== Membrane-fraction proteome of an adherent-invasive Escherichia coli isolate from a Crohn's disease patient (1 to 179 of 539) ==

Adherent-invasive E. coli (AIEC) is a pathotype enriched in the gut of people with Crohn's disease; it sticks to and enters intestinal epithelial cells. This isolate was grown in LB broth, either directly or after recovery from Caco-2 human intestinal cells following adhesion-invasion or invasion assays, and the bacteria were regrown to log phase before sampling. Membranes were prepared by sonication, sodium carbonate treatment and ultracentrifugation, and all three conditions are pooled here.

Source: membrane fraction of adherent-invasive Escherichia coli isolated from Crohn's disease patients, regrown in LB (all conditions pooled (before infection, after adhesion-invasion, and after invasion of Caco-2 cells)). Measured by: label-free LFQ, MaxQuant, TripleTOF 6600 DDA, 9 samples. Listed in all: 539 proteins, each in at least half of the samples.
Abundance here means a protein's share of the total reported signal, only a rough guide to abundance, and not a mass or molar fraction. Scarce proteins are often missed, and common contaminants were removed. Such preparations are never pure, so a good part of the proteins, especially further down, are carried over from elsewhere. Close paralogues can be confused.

elongation factor Tu, partial (KZO70849.1) [76000 ppm]
membrane protein (KZO77008.1) [66000 ppm]
protein disaggregation chaperone (KZO74379.1) [36000 ppm]
membrane protein (KZO75663.1) [26000 ppm]
ATP synthase F0F1 subunit beta (KZO75790.1) [25000 ppm]
ATP F0F1 synthase subunit alpha (KZO75788.1) [25000 ppm]
pyruvate formate-lyase (KZO74344.1) [21000 ppm]
elongation factor Tu, partial (KZO72512.1) [17000 ppm]
succinate dehydrogenase (KZO76817.1) [15000 ppm]
hypothetical protein TH56_04950 (KZO77124.1) [14000 ppm]
30S ribosomal protein S3 (KZO73812.1) [14000 ppm]
enolase (KZO76319.1) [12000 ppm]
molecular chaperone DnaK (KZO77504.1) [11000 ppm]
succinate dehydrogenase (KZO76818.1) [11000 ppm]
murein lipoprotein (KZO77929.1) [11000 ppm]
elongation factor G (KZO75258.1) [10000 ppm]
2-oxoglutarate dehydrogenase (KZO76819.1) [9800 ppm]
transcriptional regulator (KZO77889.1) [9500 ppm]
antiporter (KZO74072.1) [9400 ppm]
peptidoglycan-associated outer membrane lipoprotein (KZO76836.1) [8600 ppm]
50S ribosomal protein L10 (KZO73884.1) [8400 ppm]
bifunctional aconitate hydratase 2/2-methylisocitrate dehydratase (KZO77560.1) [8300 ppm]
peptidoglycan-binding protein (KZO72004.1) [8100 ppm]
30S ribosomal protein S2 (KZO77598.1) [7900 ppm]
pyruvate dehydrogenase (KZO77559.1) [7600 ppm]
30S ribosomal protein S1 (KZO74349.1) [7500 ppm]
hypothetical protein TH56_03690 (KZO77294.1) [7300 ppm]
30S ribosomal protein S4 (KZO73827.1) [7200 ppm]
50S ribosomal protein L5 (KZO73818.1) [7000 ppm]
membrane protein (KZO77954.1) [6700 ppm]
fructose-bisphosphate aldolase, partial (KZO74276.1) [6600 ppm]
ATP-dependent protease ATP-binding subunit HslU (KZO75483.1) [6000 ppm]
50S ribosomal protein L1 (KZO73883.1) [5900 ppm]
phosphate acetyltransferase (KZO75320.1) [5800 ppm]
50S ribosomal protein L9 (KZO74003.1) [5500 ppm]
esterase-like activity of phytase family protein (KZO73067.1) [5500 ppm]
ribose-phosphate pyrophosphokinase (KZO75621.1) [5500 ppm]
heat shock protein 90 (KZO77138.1) [5500 ppm]
recombinase A (KZO76377.1) [5300 ppm]
adenylosuccinate synthetase (KZO73982.1) [5300 ppm]
50S ribosomal protein L4 (KZO73808.1) [5300 ppm]
30S ribosomal protein S10 (KZO73806.1) [5200 ppm]
50S ribosomal protein L14 (KZO73816.1) [5100 ppm]
30S ribosomal protein S7 (KZO75257.1) [4900 ppm]
phosphate ABC transporter ATP-binding protein (KZO75798.1) [4900 ppm]
50S ribosomal protein L2 (KZO73810.1) [4900 ppm]
DNA gyrase subunit B (KZO75815.1) [4800 ppm]
lipoprotein (KZO75018.1) [4800 ppm]
Crp/Fnr family transcriptional regulator (KZO75242.1) [4800 ppm]
peptidase M15 (KZO75029.1) [4700 ppm]
preprotein translocase subunit YajC (KZO77085.1) [4400 ppm]
50S ribosomal protein L15 (KZO73822.1) [4200 ppm]
TorR family transcriptional regulator (KZO77491.1) [4100 ppm]
protein ElaB (KZO75334.1) [4000 ppm]
translation initiation factor IF-2 (KZO77238.1) [3900 ppm]
30S ribosomal protein S9 (KZO74289.1) [3900 ppm]
ATP F0F1 synthase subunit delta (KZO75787.1) [3900 ppm]
ATP F0F1 synthase subunit gamma (KZO75789.1) [3700 ppm]
DNA-directed RNA polymerase subunit alpha (KZO73828.1) [3600 ppm]
50S ribosomal protein L3 (KZO73807.1) [3500 ppm]
aspartate ammonia-lyase (KZO75414.1) [3500 ppm]
cysteine desulfhydrase (KZO75809.1) [3400 ppm]
succinyl-CoA synthetase subunit alpha (KZO76821.1) [3400 ppm]
dihydrolipoamide dehydrogenase (KZO77635.1) [3300 ppm]
serine endoprotease (KZO77594.1) [3300 ppm]
acetyl-CoA carboxylase subunit alpha (KZO77610.1) [3300 ppm]
50S ribosomal protein L28 (KZO76610.1) [3200 ppm]
50S ribosomal protein L16 (KZO73813.1) [3200 ppm]
universal stress protein UspE (KZO75911.1) [3000 ppm]
dihydrolipoamide succinyltransferase (KZO76820.1) [3000 ppm]
molecular chaperone GroEL (KZO75418.1) [2900 ppm]
acetate kinase (KZO75321.1) [2900 ppm]
transcriptional regulator PhoU (KZO75799.1) [2900 ppm]
cytochrome d terminal oxidase subunit 1 (KZO76829.1) [2800 ppm]
30S ribosomal protein S13 (KZO73825.1) [2800 ppm]
nucleoside-specific channel-forming protein Tsx (KZO77089.1) [2800 ppm]
50S ribosomal protein L13 (KZO74290.1) [2700 ppm]
aspartate kinase (KZO77626.1) [2700 ppm]
PTS mannose transporter subunit IIAB (KZO77830.1) [2700 ppm]
phosphoenolpyruvate-protein phosphotransferase (KZO73954.1) [2600 ppm]
serine/threonine protein kinase (KZO77855.1) [2600 ppm]
MltA-interacting protein MipA (KZO77856.1) [2600 ppm]
50S ribosomal protein L11 (KZO73882.1) [2600 ppm]
heptose 1-phosphate adenyltransferase (KZO77323.1) [2500 ppm]
membrane biogenesis protein (KZO76483.1) [2500 ppm]
isocitrate dehydrogenase (KZO76994.1) [2500 ppm]
cell division inhibitor MinD (KZO75615.1) [2500 ppm]
3-ketoacyl-ACP reductase (KZO76965.1) [2500 ppm]
lysine--tRNA ligase (KZO75408.1) [2500 ppm]
fumarate reductase (KZO75429.1) [2400 ppm]
pyruvate kinase (KZO77930.1) [2400 ppm]
acetyl-CoA carboxylase (KZO74304.1) [2400 ppm]
cell division protein FtsH (KZO73980.1) [2400 ppm]
GTP-binding protein TypA (KZO73627.1) [2400 ppm]
multidrug transporter (KZO75650.1) [2300 ppm]
hypothetical protein TH56_04850 (KZO77108.1) [2300 ppm]
rod shape-determining protein MreB (KZO74297.1) [2300 ppm]
hypothetical protein TH56_10665 (KZO76185.1) [2300 ppm]
autonomous glycyl radical cofactor GrcA (KZO73380.1) [2200 ppm]
fructose 1,6-bisphosphatase (KZO74841.1) [2200 ppm]
phosphopentomutase (KZO77474.1) [2200 ppm]
50S ribosomal protein L21 (KZO77390.1) [2200 ppm]
50S ribosomal protein L17 (KZO73829.1) [2100 ppm]
hypothetical protein TH56_12865 (KZO75696.1) [2100 ppm]
50S ribosomal protein L25 (KZO76265.1) [2100 ppm]
universal stress global response regulator UspA (KZO75676.1) [2100 ppm]
cytochrome o ubiquinol oxidase subunit I (KZO77106.1) [2100 ppm]
malate dehydrogenase (KZO74292.1) [2000 ppm]
3-oxoacyl-ACP synthase (KZO75303.1) [2000 ppm]
DNA-binding protein (KZO73894.1) [1900 ppm]
hypothetical protein TH56_19840 (KZO74291.1) [1900 ppm]
50S ribosomal protein L19 (KZO74390.1) [1900 ppm]
2-dehydro-3-deoxyphosphooctonate aldolase (KZO75587.1) [1800 ppm]
transaldolase (KZO77499.1) [1800 ppm]
hypothetical protein TH56_06080 (KZO76975.1) [1800 ppm]
lipoprotein (KZO76514.1) [1800 ppm]
preprotein translocase subunit SecD (KZO77086.1) [1800 ppm]
exoribonuclease R (KZO73983.1) [1800 ppm]
osmolarity response regulator (KZO75213.1) [1800 ppm]
elongation factor P (KZO75422.1) [1700 ppm]
glycerol-3-phosphate ABC transporter substrate-binding protein (KZO75712.1) [1600 ppm]
uracil phosphoribosyltransferase (KZO76497.1) [1600 ppm]
DNA starvation/stationary phase protection protein Dps (KZO74974.1) [1600 ppm]
elongation factor 4 (KZO76442.1) [1600 ppm]
elongation factor Ts (KZO77599.1) [1600 ppm]
L-cystine transporter tcyP (KZO77896.1) [1600 ppm]
PTS mannose transporter subunit IID (KZO77828.1) [1600 ppm]
alkyl hydroperoxide reductase (KZO76747.1) [1600 ppm]
membrane protein (KZO74549.1) [1600 ppm]
trehalose-6-phosphate synthase (KZO77771.1) [1500 ppm]
UDP-galactose-4-epimerase (KZO73679.1) [1500 ppm]
isocitrate lyase (KZO74709.1) [1500 ppm]
cytochrome o ubiquinol oxidase subunit II (KZO77107.1) [1500 ppm]
D-alanyl-D-alanine carboxypeptidase (KZO76766.1) [1400 ppm]
50S ribosomal protein L7/L12 (KZO73885.1) [1400 ppm]
sugar ABC transporter ATP-binding protein (KZO77220.1) [1400 ppm]
30S ribosomal protein S17 (KZO73815.1) [1400 ppm]
dihydropteroate synthase (KZO73060.1) [1400 ppm]
universal stress protein UspG (KZO76749.1) [1400 ppm]
alkyl hydroperoxide reductase (KZO76748.1) [1400 ppm]
bifunctional glycosyl transferase/transpeptidase (KZO77585.1) [1400 ppm]
fructose-bisphosphate aldolase (KZO74764.1) [1400 ppm]
uroporphyrin-III methyltransferase (KZO74499.1) [1300 ppm]
large-conductance mechanosensitive channel (KZO73833.1) [1300 ppm]
Clp protease ClpX (KZO77111.1) [1300 ppm]
GTP-binding protein (KZO75593.1) [1300 ppm]
pyruvate formate-lyase (KZO77282.1) [1300 ppm]
glutamate decarboxylase, partial (KZO70848.1) [1300 ppm]
alanyl-tRNA synthetase (KZO76378.1) [1300 ppm]
pyruvate kinase (KZO77796.1) [1200 ppm]
RNA polymerase sigma factor RpoD (KZO77313.1) [1200 ppm]
acetyl-CoA carboxylase subunit beta (KZO75308.1) [1200 ppm]
hypothetical protein TH56_09530 (KZO76395.1) [1200 ppm]
NAD synthetase (KZO77888.1) [1200 ppm]
hypothetical protein TH56_01330 (KZO77900.1) [1200 ppm]
plasmid-partitioning protein SopA (KZO73109.1) [1200 ppm]
50S ribosomal protein L20 (KZO77904.1) [1200 ppm]
phenylalanine--tRNA ligase (KZO77907.1) [1200 ppm]
phosphoenolpyruvate carboxylase (KZO75463.1) [1100 ppm]
glycogen branching protein (KZO75727.1) [1100 ppm]
threonine dehydratase (KZO77279.1) [1100 ppm]
cysteine desulfurase (KZO76470.1) [1100 ppm]
heat shock protein GrpE (KZO74393.1) [1100 ppm]
molecular chaperone (KZO77606.1) [1100 ppm]
ATP-dependent RNA helicase SrmB (KZO76435.1) [1100 ppm]
peroxidase (KZO75474.1) [1100 ppm]
membrane protein (KZO77256.1) [1100 ppm]
dihydroxyacetone kinase (KZO75597.1) [1100 ppm]
pyridine nucleotide transhydrogenase (KZO75458.1) [1000 ppm]
lipoprotein (KZO77745.1) [1000 ppm]
selenophosphate synthetase (KZO77871.1) [1000 ppm]
nitrate reductase (KZO74057.1) [1000 ppm]
2,3,4,5-tetrahydropyridine-2,6-carboxylate N-succinyltransferase (KZO77596.1) [1000 ppm]
carbamoyl dehydratase HypE (KZO76359.1) [1000 ppm]
lysine--tRNA ligase (KZO74254.1) [990 ppm]
stringent starvation protein A (KZO77207.1) [970 ppm]
membrane protein (KZO74975.1) [970 ppm]
molecular chaperone (KZO77113.1) [960 ppm]
methionine--tRNA ligase (KZO74750.1) [960 ppm]

Alongside envelope proteins such as murein lipoprotein, peptidoglycan-associated lipoprotein and the inner-membrane ATP synthase and succinate dehydrogenase, the top of the list holds many cytoplasmic proteins: elongation factor Tu, ribosomal proteins, chaperones and glycolytic enzymes. This shows that the carbonate preparation is a crude membrane fraction that still carries abundant soluble and ribosome-associated proteins. Several of the most abundant entries are annotated only as membrane protein, which in E. coli envelope preparations usually means porins or OmpA-type proteins.